Title: Lcn12 – Complement C8 gamma chain in Rattus norvegicus

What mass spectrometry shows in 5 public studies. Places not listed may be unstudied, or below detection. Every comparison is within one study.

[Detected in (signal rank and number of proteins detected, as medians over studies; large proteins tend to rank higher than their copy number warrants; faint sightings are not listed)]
- lung	rank 1300 of 5100 (1 study)
- kidney	rank 2400 of 5100 (1 study)
- trigeminal ganglion	rank 2800 of 4800 (1 study)
- skeletal muscle	rank 2400 of 3400 (1 study)
- neurointermediate lobe of pituitary	rank 3500 of 7000 (1 study)
- submandibular gland	rank 3100 of 4700 (1 study)

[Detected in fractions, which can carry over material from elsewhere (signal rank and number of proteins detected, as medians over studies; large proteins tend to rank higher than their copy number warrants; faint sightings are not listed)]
- liver, microsomes	rank 1200 of 5400 (1 study)

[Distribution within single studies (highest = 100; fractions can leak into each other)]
- lung 100, kidney 46, skeletal muscle 37, testis 19

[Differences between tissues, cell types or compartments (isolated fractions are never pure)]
- Rattus norvegicus; lung vs kidney: 2x higher (n=4)
- Rattus norvegicus; testis vs kidney: 2.3x lower (n=4)